**T13F2.2 (Putative RNA polymerase II transcriptional coactivator) in Caenorhabditis elegans [Q94045]**

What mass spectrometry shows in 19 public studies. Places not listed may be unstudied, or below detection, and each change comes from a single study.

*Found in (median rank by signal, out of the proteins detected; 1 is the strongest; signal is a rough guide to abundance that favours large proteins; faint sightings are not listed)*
• L4 larva: rank 1700 of 6000 (1 study)
• whole animal: rank 1600 of 5000 (3 studies, 1300 to 2200)
• whole organism: rank 1800 of 4800 (4 studies, 1000 to 2400)
• gonad: rank 1400 of 2500 (1 study)
• whole body: rank 2000 of 5200 (6 studies, 1100 to 3000)
• young adult: rank 2100 of 5200 (2 studies, 2000 to 2300)

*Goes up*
• adult day 5 vs adult day 1 — single whole adult Caenorhabditis elegans worms — 1.6x (n=11)
• day 6 vs day 0, wild type — insoluble protein aggregates from Caenorhabditis elegans — 5.9x (n=3)
• vhl-1(ok161) mutant vs wild type — young adult Caenorhabditis elegans worms — 1.8x (n=3)

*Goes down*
• 200 µg/mL silica nanoparticles vs water mock control — whole 4-day-old adult Caenorhabditis elegans EG1285 unc-47p::GFP GABAergic reporter worms — 1.6x (n=6)

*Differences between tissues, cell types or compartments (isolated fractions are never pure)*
• gonad vs intestine, single-worm tissue — Caenorhabditis elegans — 3.8x higher (n=6)
• gonad vs intestine, tissue pooled from five worms — Caenorhabditis elegans — 2.5x higher (n=4)